== Schizosaccharomyces pombe Zinc-regulated transporter 1 (zrt1) ==

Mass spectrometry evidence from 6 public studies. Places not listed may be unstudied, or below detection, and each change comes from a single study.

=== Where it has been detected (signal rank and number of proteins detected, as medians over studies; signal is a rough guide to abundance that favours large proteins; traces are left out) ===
• cultured cells	rank 840 of 1800 (4 studies, 390 to 1600)

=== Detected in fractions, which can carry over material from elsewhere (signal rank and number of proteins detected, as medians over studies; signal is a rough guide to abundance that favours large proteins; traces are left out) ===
• cultured cells, culture medium	rank 140 of 2800 (1 study)

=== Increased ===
• phosphate-free medium for 4 h vs before starvation — Schizosaccharomyces pombe whole-cell lysates — 3.1x
• phosphate-free medium for 8 h vs before starvation — Schizosaccharomyces pombe whole-cell lysates — 2.1x
• phosphate-free medium for 12 h vs before starvation — Schizosaccharomyces pombe whole-cell lysates — 1.4x